## Mus musculus Ctla2a (Protein CTLA-2-alpha)

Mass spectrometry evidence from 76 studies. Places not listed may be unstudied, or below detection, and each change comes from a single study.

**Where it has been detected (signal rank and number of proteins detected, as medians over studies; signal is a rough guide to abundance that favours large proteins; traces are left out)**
• mast cells [#550 of 6600 (1 study)]
• lung fibroblasts [#590 of 7100 (1 study)]
• blood serum [#220 of 840 (3 studies, 190 to 680)]
• cerebrospinal fluid [#290 of 1100 (7 studies, 240 to 480)]
• cardiac endothelial cells [#530 of 2100 (1 study)]
• liver sinusoidal endothelial cells [#940 of 6500 (1 study)]
• bEnd.3 cells [#1000 of 5300 (2 studies, 920 to 1100)]
• T cells [#1500 of 7400 (1 study)]
• blood plasma [#600 of 1100 (4 studies, 280 to 930)]
• Neuro-2a cells [#1400 of 5500 (2 studies, 1300 to 1500)]
• skin fibroblasts [#1500 of 5400 (1 study)]
• pericytes [#1900 of 5000 (1 study)]
• urine [#1200 of 2000 (1 study)]
• blood basophils [#1700 of 3700 (1 study)]
• cytotoxic T cells [#2300 of 6600 (5 studies, 1600 to 2500)]
• spleen [#3000 of 8100 (5 studies, 1900 to 3300)]
• CD8+ T cells [#2600 of 5600 (8 studies, middle half 1500 to 3000)]
• bone marrow [#3200 of 7600 (2 studies, 2100 to 4200)]
• bone marrow inflammatory monocytes [#3200 of 6700 (1 study)]
• lung [#3500 of 7900 (7 studies, 2100 to 5200)]
• Th2 cells [#3500 of 7200 (1 study)]
• CD4+ T cells [#3400 of 6100 (3 studies, 2100 to 5200)]
• heart [#3200 of 4600 (1 study)]
• Ba/F3 cells [#3600 of 5700 (1 study)]
• subcutaneous white adipose tissue [#3700 of 6100 (1 study)]
• kidney [#4000 of 6800 (1 study)]
• femur [#3900 of 6200 (1 study)]
• NSC-34 cells [#4200 of 6300 (1 study)]
• hematopoietic progenitor cells [#4500 of 6600 (1 study)]
• cerebral cortex [#4600 of 6800 (1 study)]
• podocytes [#5200 of 7400 (1 study)]
• glomeruli [#6200 of 9700 (1 study)]

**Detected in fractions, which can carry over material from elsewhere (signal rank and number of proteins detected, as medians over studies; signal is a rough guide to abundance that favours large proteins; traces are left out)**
• brain endothelial cells, culture medium [#9 of 2000 (1 study)]
• blood serum, VLDL [#70 of 960 (1 study)]
• blood serum, depleted of abundant proteins [#140 of 1700 (2 studies, 120 to 170)]
• 8661 pancreatic cancer cells, culture medium [#210 of 2600 (1 study)]
• blood serum, LDL [#110 of 400 (1 study)]
• cytotoxic T cells, culture medium [#190 of 1000 (1 study)]
• small intestinal epithelial cells, membranes [#550 of 6400 (1 study)]
• small intestinal epithelial cells, cytosol [#540 of 4900 (1 study)]
• bone marrow, cytoplasm [#1700 of 8000 (1 study)]
• brain endothelial cells, extracellular vesicles [#1400 of 4900 (1 study)]

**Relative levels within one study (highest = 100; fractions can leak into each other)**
• lung 100, heart 56, spleen 54, subcutaneous white adipose tissue 45, down to kidney 39

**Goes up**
• A30P alpha-synuclein transgenic vs wild type, at 18 months of age [cerebrospinal fluid of mice]: 1.5× (n=6)
• Pkp2 conditional knockout vs control [right ventricle of mice]: 1.3× (n=5)
• proximal tubule megalin deletion vs Cre-negative control, before cardiac arrest and CPR [24 h urine collections from adult LRP2(fl/fl);apoE-Cre mice]: 15× (n=2)

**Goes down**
• low-quality vs standard-quality feeder layer, medium at 6 h [conditioned medium of lethally irradiated mouse 3T3-J2 fibroblast feeder cells]: 2.2× (n=3)
• trametinib plus nintedanib (3 days) vs untreated [secreted proteins in concentrated culture supernatant of mouse 9091 pancreatic cancer cells]: 3.2× (n=3)
• trametinib plus nintedanib (7 days) vs untreated [secreted proteins in concentrated culture supernatant of mouse 9091 pancreatic cancer cells]: 2.6× (n=3)
• CD3/CD28 activation for 24 h vs non-stimulated, empty vector [primary CD4+ T cells from mice transduced with an empty vector]: 1.9× (n=4)
• cycloheximide vs none, during 4.5 h anti-CD3 restimulation, wild type [in vitro activated cytotoxic T lymphocytes from mouse, maintained in IL-2]: 1.9× (n=4)
• Slc6a6 (TauT) knockout vs wild type [Lin-negative leukemia stem cells sorted from spleens of leukemic mice]: 1.8× (n=5)
• hepatocyte Tsc1 knockout vs wild type [livers of adult female mice after 24 h fasting]: 1.3× (n=4)
• old (24 months) vs young (3 months) [whole lung of C57BL/6 mice]: quantified only in young (n=4)
• 450 mOsm/l medium vs 350 mOsm/l control, both at 37 °C [quiescent primary lung fibroblasts from mice, grown to confluence in culture]: 1.7× (n=2)
• BB94 vs DMSO [conditioned medium of cultured pancreatic cancer cells derived from KPCP mouse tumors]: 2.2× (n=3)

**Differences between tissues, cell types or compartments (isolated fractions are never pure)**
• TIS vs parental cell lysate [Mus musculus T-cell blasts]: 5.8× higher (n=3)